**Mus musculus Chmp1a Charged multivesicular body protein 1a**

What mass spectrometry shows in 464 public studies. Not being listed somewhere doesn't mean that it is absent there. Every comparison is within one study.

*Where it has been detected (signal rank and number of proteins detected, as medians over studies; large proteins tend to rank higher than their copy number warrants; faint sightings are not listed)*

- spinal cord stem cell cultures — no. 810 of 7700 (1 study)
- induced regulatory T cells — no. 670 of 3800 (1 study)
- intestine — no. 1000 of 7800 (2 studies, 680 to 1400)
- mast cells — no. 980 of 6600 (1 study)
- pancreatic cancer organoids — no. 910 of 5100 (1 study)
- cultured hippocampal neurons — no. 950 of 4400 (1 study)
- gonadal white adipocytes — no. 1300 of 7600 (1 study)
- inhibitory forebrain neurons — no. 950 of 3800 (1 study)
- cultured microglia — no. 1300 of 7000 (1 study)
- reticulocytes — no. 720 of 2000 (1 study)
- kidney tubules — no. 1300 of 6100 (2 studies, 1100 to 1400)
- intestinal crypts — no. 1000 of 4100 (1 study)
- tenocytes — no. 1300 of 6200 (1 study)
- microglia — no. 1300 of 6300 (7 studies, 1100 to 4200)
- colon epithelium (Mus musculus with Citrobacter rodentium) — no. 1400 of 6300 (1 study)
- forebrain excitatory neurons — no. 1200 of 4700 (1 study)
- BMA3.1A7 cells — no. 1300 of 5500 (1 study)
- paw skin — no. 1500 of 6900 (2 studies, 1100 to 1800)
- T cells — no. 1400 of 6100 (3 studies, 1200 to 2000)
- late 1-cell embryo — no. 1300 of 5200 (2 studies, 910 to 1700)
- primary neurons — no. 1700 of 9200 (1 study)
- visceral adipose tissue — no. 1500 of 6300 (2 studies, 970 to 2000)
- cortical astrocytes — no. 1500 of 6500 (1 study)
- neural stem cells — no. 1500 of 6000 (2 studies, 1300 to 1600)
- Th17 cells — no. 1500 of 6000 (1 study)
- jejunum — no. 1700 of 7600 (2 studies, 1500 to 1800)
- bone marrow-derived macrophages — no. 1500 of 6100 (9 studies, middle half 1200 to 1800)
- thoracic aorta — no. 1700 of 7900 (1 study)
- MII oocytes — no. 1400 of 5200 (2 studies, 800 to 2100)
- late 2-cell embryo — no. 1400 of 5200 (2 studies, 1100 to 1800)
- Hoxb8-derived macrophages — no. 1400 of 5100 (2 studies, 1400 to 1500)
- liver sinusoidal endothelial cells — no. 1700 of 6500 (1 study)
- type II pneumocytes — no. 840 of 1600 (1 study)
- pancreas — no. 1800 of 7400 (2 studies, 810 to 2800)
- renal proximal tubule cells — no. 940 of 2000 (1 study)
- colonic mucus — no. 820 of 1500 (1 study)
- sciatic nerve — no. 1700 of 6700 (4 studies, 1400 to 2000)
- prostate — no. 1200 of 3100 (2 studies)
- hematopoietic progenitor cells — no. 1700 of 6600 (1 study)
- mIMCD3 cells — no. 1600 of 5400 (1 study)
- left atrium — no. 1600 of 5300 (2 studies, 1300 to 1900)
- kidney glomerulus — no. 2100 of 8800 (1 study)
- embryonic cerebral cortex — no. 1700 of 6200 (2 studies, 1300 to 2100)
- skin fibroblasts — no. 1600 of 5400 (1 study)
- MPC3 cells — no. 1100 of 2500 (1 study)
- activated CD4+ T cells — no. 1500 of 4600 (2 studies, 1400 to 1600)
- splenic red pulp macrophages — no. 1800 of 6400 (1 study)
- fibroblasts — no. 2000 of 7900 (1 study)
- RAW264.7 cells — no. 1600 of 5300 (3 studies, 1100 to 1800)
- oocytes — no. 1400 of 3600 (5 studies, 300 to 1700)
- B cells — no. 1800 of 6000 (1 study)
- hepatoma cells — no. 2100 of 8600 (1 study)
- BV-2 cells — no. 1900 of 7100 (2 studies, 1400 to 2400)
- stomach — no. 2100 of 8000 (2 studies, 1700 to 2500)
- right atrium — no. 1700 of 5500 (2 studies, 1500 to 2000)
- spleen — no. 2000 of 7500 (9 studies, middle half 1800 to 2500)
- blood myeloid cells — no. 1800 of 6000 (1 study)
- neocortex — no. 1700 of 5100 (1 study)
- bone marrow neutrophils — no. 1500 of 4000 (3 studies, 1300 to 2300)
- C2C12 cells — no. 1900 of 6100 (2 studies, 1700 to 2000)
- small cell lung cancer cells — no. 1800 of 5700 (1 study)
- neuroblastoma tumor — no. 2200 of 8200 (2 studies, 2100 to 2300)
- subcutaneous adipose tissue — no. 1900 of 6200 (2 studies, 1400 to 2500)
- cortical neurons — no. 1900 of 5800 (6 studies, 1400 to 2400)
- hippocampal neurons — no. 2100 of 7300 (2 studies, 1300 to 3000)
- natural killer cells — no. 1700 of 4600 (2 studies, 1400 to 2000)
- MEF cells — no. 1800 of 5100 (1 study)
- B16 cells — no. 1900 of 5600 (1 study)
- cerebellum — no. 2000 of 6300 (6 studies, 1800 to 3800)
- J774A.1 cells — no. 2000 of 5900 (1 study)
- muscle — no. 1500 of 3500 (1 study)
- macrophages — no. 1900 of 5500 (2 studies, 1800 to 2100)
- small intestine — no. 2100 of 6900 (1 study)
- intestinal epithelial cells — no. 2200 of 7300 (1 study)
- thalamus — no. 2400 of 8800 (1 study)
- immortalized bone marrow-derived macrophages — no. 1600 of 3900 (4 studies, 1300 to 2300)
- hepatocytes — no. 2100 of 6600 (3 studies, 1000 to 4600)
- synovial fluid cells — no. 1500 of 3100 (1 study)
- LLC cells — no. 2000 of 5500 (1 study)
- round spermatids — no. 2200 of 7000 (1 study)
- leukemia stem cells — no. 2100 of 6100 (2 studies, 1600 to 2600)
- CD8+ T cells — no. 2200 of 6700 (11 studies, middle half 1500 to 3000)
- colon — no. 1800 of 4400 (8 studies, middle half 1500 to 2200)
- AML12 cells — no. 2100 of 5800 (2 studies, 1500 to 2700)
- colon epithelial cells — no. 2100 of 5800 (4 studies, 980 to 3200)
- embryo — no. 2000 of 5400 (2 studies, 1500 to 2500)
- lens — no. 1500 of 3100 (2 studies, 1200 to 1800)
- N9 microglia — no. 2200 of 6300 (1 study)
- spinal cord neural stem cells — no. 2000 of 5400 (1 study)
- lung fibroblasts — no. 2300 of 7100 (1 study)
- spermatogonia — no. 2100 of 5900 (2 studies, 1500 to 2800)
- Hepa 1-6 cells — no. 2200 of 6100 (2 studies, 1200 to 3200)
- spleen B cells — no. 2200 of 5900 (2 studies, 2100 to 2200)
- CD4+ T cells — no. 2300 of 6600 (8 studies, middle half 1600 to 2600)
- GT1-7 cells — no. 1700 of 3700 (1 study)
- pancreatic epithelial cells — no. 2100 of 5400 (1 study)
- astrocytes — no. 2300 of 6800 (2 studies, 2200 to 2500)
- femur — no. 2200 of 6200 (1 study)
- RIL-175 cells — no. 1200 of 1900 (1 study)
- peritoneal macrophages — no. 2400 of 6800 (1 study)
- soleus muscle — no. 2000 of 4900 (4 studies, 1700 to 3100)
- embryonic fibroblasts — no. 2400 of 6400 (17 studies, middle half 2000 to 2600)
- right ventricle — no. 2100 of 4900 (3 studies, 1000 to 2700)
- C2C12 myotubes — no. 1800 of 3700 (4 studies, 1400 to 2100)
- cardiac outflow tract — no. 2400 of 6200 (1 study)
- NIH-3T3 cells — no. 2200 of 5300 (6 studies, 1900 to 3600)
- bone marrow-derived dendritic cells (Mus musculus with Murine coronavirus) — no. 1500 of 2600 (1 study)
- preosteoclasts — no. 2300 of 5600 (1 study)
- aorta — no. 2000 of 4400 (3 studies, 1400 to 2600)
- brain — no. 2300 of 5800 (24 studies, middle half 1700 to 2600)
- NSC-34 cells — no. 2400 of 6300 (1 study)
- bone marrow-derived dendritic cells — no. 1500 of 2600 (1 study)
- gastric epithelial cells — no. 2000 of 4400 (1 study)
- cortical cultures (Mus musculus with Human alphaherpesvirus 1) — no. 1900 of 4100 (1 study)
- cardiomyocytes — no. 2300 of 5800 (2 studies, 460 to 4200)
- olfactory bulb — no. 2200 of 5200 (2 studies, 1400 to 3000)
- skeletal muscle — no. 2300 of 5600 (4 studies, 1600 to 2800)
- lung tumor — no. 2300 of 5500 (1 study)
- activated splenocytes — no. 2200 of 5000 (1 study)
- naive CD4+ T cells — no. 1900 of 3800 (3 studies, 1500 to 2400)
- sublingual gland — no. 2000 of 3900 (1 study)
- cerebral cortex — no. 2600 of 6600 (7 studies, 1600 to 3100)
- ovary — no. 2600 of 6900 (2 studies, 1800 to 3500)
- Purkinje cells — no. 1600 of 2600 (1 study)
- morula — no. 2100 of 4300 (2 studies, 1800 to 2400)
- pelvis — no. 2500 of 6100 (1 study)
- blood basophils — no. 1900 of 3700 (1 study)
- lung — no. 2500 of 6000 (12 studies, middle half 2100 to 3000)
- hypothalamus — no. 2600 of 6600 (4 studies, 1700 to 4200)
- spermatocytes — no. 2700 of 7000 (1 study)
- cortical cultures — no. 2100 of 4200 (1 study)
- dorsal root ganglion — no. 2900 of 7900 (3 studies, 2300 to 3000)
- MutuDC cells — no. 2600 of 6400 (1 study)
- prefrontal cortex — no. 2500 of 5600 (4 studies, 1600 to 2800)
- bone marrow monocytes — no. 2100 of 4100 (1 study)
- heart left ventricle — no. 2300 of 5000 (3 studies, 1300 to 3500)
- embryonic stem cells — no. 2500 of 5600 (17 studies, middle half 1100 to 3100)
- forearm bone — no. 2600 of 6400 (1 study)
- epididymal white adipose tissue — no. 2500 of 5500 (4 studies, 2200 to 2800)
- Hoxb8-FL cells — no. 1700 of 2600 (1 study)
- intestinal organoids — no. 2400 of 5300 (2 studies, 2200 to 2700)
- peripheral nerve — no. 1800 of 2900 (1 study)
- Paneth cells (Mus musculus with Salmonella enterica) — no. 2300 of 4600 (1 study)
- Neuro-2a cells — no. 2800 of 6900 (3 studies, 2300 to 4000)
- heart — no. 2200 of 4400 (18 studies, middle half 1800 to 2900)
- lymph node T cells — no. 2800 of 7000 (1 study)
- Paneth cells — no. 2300 of 4600 (1 study)
- hippocampus — no. 2500 of 5400 (20 studies, middle half 1900 to 2900)
- immortalized macrophages — no. 2000 of 3400 (2 studies, 830 to 3200)
- γδT17 cells — no. 2700 of 6100 (1 study)
- liver — no. 2600 of 5500 (48 studies, middle half 1800 to 3100)
- striatum — no. 2800 of 6500 (5 studies, 2400 to 3300)
- marginal zone B cells — no. 2500 of 4900 (1 study)
- splenic marginal zone B cells — no. 2500 of 4900 (1 study)
- left ventricle — no. 2500 of 4900 (3 studies, 770 to 2900)
- kidney medullary cells — no. 2300 of 4200 (1 study)
- glomerulus — no. 2800 of 6300 (3 studies, 1800 to 3300)
- circle of Willis — no. 2200 of 4000 (1 study)
- subcutaneous white adipose tissue — no. 3000 of 6900 (2 studies, 2300 to 3600)
- Hoxb8-derived neutrophils — no. 2200 of 3900 (1 study)
- B16-F10 cells — no. 3100 of 7400 (1 study)
- granulosa cells — no. 2000 of 3200 (1 study)
- pancreatic islets — no. 2800 of 5900 (3 studies, 2100 to 3400)
- embryo head — no. 3100 of 7400 (1 study)
- blood progenitor cells — no. 3300 of 8300 (1 study)
- kidney — no. 2900 of 6200 (12 studies, middle half 2100 to 3000)
- peritoneal exudate cells — no. 2600 of 4700 (1 study)
- thymus — no. 3300 of 7900 (2 studies, 2300 to 4300)
- brown adipose tissue — no. 2900 of 6000 (4 studies, 2500 to 3600)
- somites — no. 3300 of 7500 (1 study)
- CLU177 cells — no. 2400 of 4100 (1 study)
- testis — no. 3200 of 7200 (5 studies, 1200 to 3600)
- activated B cells — no. 3400 of 7800 (2 studies, 2800 to 3900)
- submandibular gland — no. 2400 of 3900 (1 study)
- distal colon — no. 3000 of 6000 (1 study)
- anterior presomitic mesoderm — no. 3300 of 7500 (1 study)
- blastocyst — no. 2800 of 5200 (2 studies, 2500 to 3100)
- proximal colon — no. 3000 of 5900 (1 study)
- Th2 cells — no. 3300 of 7100 (1 study)
- calvaria — no. 2600 of 4600 (1 study)
- lung neutrophils — no. 2500 of 4000 (2 studies, 2100 to 2900)
- colon (Mus musculus with Citrobacter rodentium) — no. 2700 of 4700 (1 study)
- posterior presomitic mesoderm — no. 3400 of 7400 (1 study)
- cortico-hippocampal neurons — no. 2400 of 3800 (1 study)
- cecum — no. 2600 of 4200 (1 study)
- IMG microglial cells — no. 3500 of 7700 (2 studies, 3200 to 3800)
- spinal cord macrophages — no. 3600 of 8400 (1 study)
- Ba/F3 cells — no. 2900 of 5300 (2 studies, 2800 to 3000)
- primary hepatocytes — no. 2800 of 4900 (2 studies, 2600 to 3000)
- preCFU-E bone marrow progenitors — no. 2700 of 4400 (1 study)
- preMegE bone marrow progenitors — no. 2600 of 4200 (1 study)
- MH22a cells — no. 3200 of 6300 (1 study)
- cytotoxic T cells — no. 3300 of 6600 (5 studies, 2500 to 3800)
- gastrocnemius muscle — no. 2600 of 4100 (3 studies, 980 to 3600)
- LM3 cells — no. 3100 of 5800 (1 study)
- muscle stem cells — no. 3100 of 5900 (2 studies, 2600 to 3700)
- forebrain — no. 3600 of 7600 (1 study)
- fetal liver HSPCs — no. 2600 of 3800 (1 study)
- ileum — no. 3300 of 6100 (1 study)
- AML cells — no. 3200 of 5600 (1 study)
- cortex — no. 3500 of 6700 (1 study)
- primary myoblasts — no. 3400 of 6000 (1 study)
- quadriceps muscle — no. 3000 of 4700 (2 studies, 2800 to 3200)
- head — no. 3300 of 5800 (1 study)
- brain endothelial cells — no. 3300 of 5500 (3 studies, 1600 to 4700)
- neural retina — no. 3500 of 6200 (2 studies, 3400 to 3700)
- pancreatic cancer cells — no. 3800 of 7100 (1 study)
- CGR8 cells — no. 3600 of 6000 (1 study)
- peritoneal mast cells — no. 3200 of 4700 (1 study)
- Hoxb8 progenitor cells — no. 3200 of 4800 (1 study)
- bone marrow inflammatory monocytes — no. 3900 of 6700 (1 study)
- gastruloids — no. 3500 of 5000 (1 study)
- bEnd.3 cells — no. 3600 of 5300 (2 studies, 3400 to 3800)
- pluripotent stem cells — no. 4200 of 7000 (1 study)
- cancer-associated fibroblasts — no. 3700 of 5500 (1 study)
- adipose tissue — no. 4100 of 6500 (1 study)
- ML-1 cells — no. 4300 of 7000 (1 study)
- diaphragm — no. 4300 of 6100 (1 study)

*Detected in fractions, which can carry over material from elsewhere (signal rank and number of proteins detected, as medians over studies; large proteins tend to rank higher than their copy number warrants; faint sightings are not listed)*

- prostate dorsolateral lobe, extracellular matrix — no. 130 of 1200 (1 study)
- bone marrow-derived dendritic cells, phagosomes — no. 370 of 2300 (1 study)
- blood plasma, extracellular vesicles — no. 360 of 1500 (1 study)
- E0771 LM2 cells, plasma membrane — no. 530 of 3300 (1 study)
- bone marrow-derived macrophages, phagosomes — no. 450 of 2100 (1 study)
- stem cells, chromatin — no. 710 of 4300 (1 study)
- T-cell blasts, exosomes — no. 640 of 3100 (1 study)
- MH-S cells, extracellular vesicles — no. 800 of 4300 (1 study)
- bone marrow neutrophils, neutrophil extracellular traps (Mus musculus with SFTS virus) — no. 980 of 4200 (1 study)
- cortical neuron soma, soma — no. 1200 of 5800 (1 study)
- embryonic stem cells, nucleus — no. 1300 of 6700 (1 study)
- cortical neuron neurites, neurites — no. 1000 of 4500 (1 study)
- dermal microvascular endothelial cells, extracellular vesicles — no. 900 of 3300 (1 study)
- bone marrow neutrophils, neutrophil extracellular traps — no. 1100 of 4600 (1 study)
- T-cell blasts, T-cell immunological synaptosomes — no. 930 of 3300 (1 study)
- C2C12 cells, cytoplasm — no. 1600 of 6900 (1 study)
- bone marrow, cytoplasm — no. 1700 of 7300 (1 study)
- embryonic stem cells, chromatin — no. 2200 of 7900 (1 study)
- cerebral cortex, cytosol — no. 2400 of 8200 (1 study)

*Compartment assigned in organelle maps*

- cytoplasm — liver

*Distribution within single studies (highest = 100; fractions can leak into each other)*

- left ventricle 100, right ventricle 71, right atrium 34, left atrium 32
- fractions of 4T1 cells: small extracellular vesicles 100, large extracellular vesicles 64, 2800 g pellet 46, blebbisomes 35, down to motile vesicles 32

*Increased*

- DSS colitis day 38 vs healthy — decellularized extracellular matrix of colon from mice — 2.6× (n=5)
- Clpp knockout vs control, both with non-targeting siRNA — immortalized mouse embryonic fibroblasts — quantified only in CLPP KO (n=3)
- Lonp1 siRNA knockdown (48 h) vs non-targeting siRNA — immortalized mouse embryonic fibroblasts — quantified only in LONP1 KD (n=3)
- Clpp knockout plus Lonp1 knockdown vs control — immortalized mouse embryonic fibroblasts — quantified only in CLPP KO + LONP1 KD (n=3)
- heterozygous Chchd10 mutant knock-in vs wild type — heart tissue of mice — 1.5× (n=4)
- day 4 neutrophils vs day 0 progenitors, control cells — neutrophils differentiated from mouse Hoxb8 cells for 4 days vs mouse Hoxb8 cell-derived progenitors, before differentiation — 2× (n=3)
- hymeglusin vs untreated control — mouse small intestinal organoids grown in culture — 1.9× (n=3)
- hepatocyte Tsc1 knockout with RagA GTP vs wild type — livers of adult female mice after 24 h fasting — 1.4× (n=4)
- advanced NASH (fibrotic) vs normal — liver of mice — 3.7× (n=8)
- Mettl9 knockout vs wild type — neural stem cells differentiated in culture from mouse E14 embryonic stem cells — 1.5× (n=3)
- valinomycin vs vehicle — mouse NIH-3T3 fibroblasts — 2.1× (n=3)
- IFN-γ activation vs resting — phagosomes isolated from RAW264.7 mouse macrophages — 2.6× (n=3)
- p300/CBP double knockout (day 3) vs wild type — tibialis anterior skeletal muscle of adult mice — 1.4× (n=3)
- p300/CBP double knockout (day 5) vs wild type — tibialis anterior skeletal muscle of adult mice — 1.4× (n=3)
- zygotene vs leptotene spermatocytes — sorted male germ cells from mouse testis — 2.1× (n=3)

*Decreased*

- LPS + IL-4 stimulation vs naive — primary B cells from mouse lymph nodes, activated in culture — 1.6× (n=3)
- LPS and IL-4 (24 h) vs naive — CD19+ B cells sorted from lymph nodes of adult C57BL/6 mice — 1.6× (n=3)
- anti-CD40 + IL-4 (40 h) vs naive — B cells purified from lymph nodes of adult C57BL/6 mice — 1.9× (n=3)
- anti-IgM (40 h) vs naive — B cells purified from lymph nodes of adult C57BL/6 mice — 2× (n=3)
- anti-IgM + anti-CD40 (40 h) vs naive — B cells purified from lymph nodes of adult C57BL/6 mice — 2× (n=3)
- anti-IgM + anti-CD40 + IL-4 (40 h) vs naive — B cells purified from lymph nodes of adult C57BL/6 mice — 2.5× (n=3)
- anti-IgM + IL-4 (40 h) vs naive — B cells purified from lymph nodes of adult C57BL/6 mice — 2.5× (n=3)
- methyl beta-cyclodextrin (6 h) vs vehicle — membrane fraction of bone marrow cells from INR leukemic mice cultured ex vivo — 1.8× (n=3)
- 4 weeks vs 1 week of age — brain of C57BL/6J mice — 1.6× (n=9)
- CD3/CD28 stimulation for 48 h vs not stimulated, Foxk1 knockout — CD8+ T cells from wild-type mice — 2× (n=4)
- wild-type C. rodentium-attached cells (6 dpi) vs uninfected — EpCAM+ colonic epithelial cells sorted from distal colon of C57BL/6 mice — 1.7× (n=3)
- CRM12 C. rodentium-attached cells (6 dpi) vs uninfected — EpCAM+ colonic epithelial cells sorted from distal colon of C57BL/6 mice — 1.3× (n=3)
- C. rodentium-attached vs non-attached cells, wild-type infection at 6 dpi — EpCAM+ colonic epithelial cells sorted from distal colon of C57BL/6 mice — 1.5× (n=3)
- C. rodentium-attached vs non-attached cells, CRM12 infection at 6 dpi — EpCAM+ colonic epithelial cells sorted from distal colon of C57BL/6 mice — 1.4× (n=3)
- serum/LIF steady state vs 2iL ground state — mouse E14Tg2a embryonic stem cells — 1.5× (n=3)
- Ndufs4 knockout vs non-targeting control — allograft tumors of mouse melanoma cells grown in C57BL/6 mice — 1.3× (n=4)
- 24 h activation with anti-CD3/CD28 vs resting, young mice — naive CD4+ T cells purified from spleens of mice — 2× (n=3)
- 24 h 2D culture of primary hepatocytes vs whole liver — primary hepatocytes isolated from liver of adult male C57BL/6NTac mice and 2D-cultured vs liver of adult male C57BL/6NTac mice — 5.3× (n=8)
- Mov10l1 conditional knockout vs littermate control — testes of adult mice — 1.6× (n=5)

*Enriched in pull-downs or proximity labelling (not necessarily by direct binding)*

- anti-GR pull-down vs IgG pull-down, in wild-type cells — anti-GR ChIP pull-downs from mouse embryonic fibroblasts — quantified only in wild-type GR (n=3)
- HOXA5 pull-down vs IgG control — chromatin immunoprecipitates from formaldehyde-crosslinked lung of C57BL/6N mice — quantified only in HOXA5 (n=4)
- CHD1 antibody pull-down vs IgG control pull-down — anti-CHD1 pull-downs of crosslinked chromatin from mouse prostate adenocarcinoma epithelial cells vs anti-IgG pull-downs of crosslinked chromatin from mouse prostate adenocarcinoma epithelial cells — quantified only in CHD1 RIME (n=2)

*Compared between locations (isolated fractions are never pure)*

- MoVes vs small EVs — extracellular vesicles from mouse 4T1 breast cancer cells — 2.8× lower (n=3)
- MoVes vs large EVs — extracellular vesicles from mouse 4T1 breast cancer cells — 2.3× lower (n=3)
- left atrium vs left ventricle — heart tissue of mice — 2.5× lower (n=3)
- Lgr5-high cells vs Lgr5-low cells — Mus musculus — 1.5× lower (n=12)
- TIS vs parental cell lysate — Mus musculus T-cell blasts — 13× higher (n=3)
- exosomes vs parental cell lysate — Mus musculus T-cell blasts — 66× higher (n=3)

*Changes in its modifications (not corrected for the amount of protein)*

- S182 phosphorylation (Q921W0): chronic insulin vs untreated, both insulin-stimulated — mouse 3T3-L1 adipocytes differentiated in culture — 1.5× higher (n=4)
- S182 phosphorylation (Q921W0): dexamethasone vs untreated, both insulin-stimulated — mouse 3T3-L1 adipocytes differentiated in culture — 1.6× higher (n=4)
- S182 phosphorylation (Q921W0): TNF vs untreated, both insulin-stimulated — mouse 3T3-L1 adipocytes differentiated in culture — 1.6× higher (n=4)
- S182 phosphorylation (Q921W0): antimycin A vs untreated, both insulin-stimulated — mouse 3T3-L1 adipocytes differentiated in culture — 2.2× higher (n=4)
- S182 phosphorylation (Q921W0): antimycin A vs untreated, both unstimulated — mouse 3T3-L1 adipocytes differentiated in culture — 1.8× higher (n=4)
- S182 phosphorylation (Q921W0): JAK2 V617F vs wild-type JAK2, both untreated — mouse Ba/F3 pro-B cells expressing JAK2 — 2× lower (n=4)
- S182 phosphorylation (Q921W0): EPO vs untreated, wild-type JAK2 — mouse Ba/F3 pro-B cells expressing JAK2 — 1.9× higher (n=4)
- S182 phosphorylation (Q921W0): ruxolitinib and EPO vs EPO alone, wild-type JAK2 — mouse Ba/F3 pro-B cells expressing JAK2 — 5.3× lower (n=4)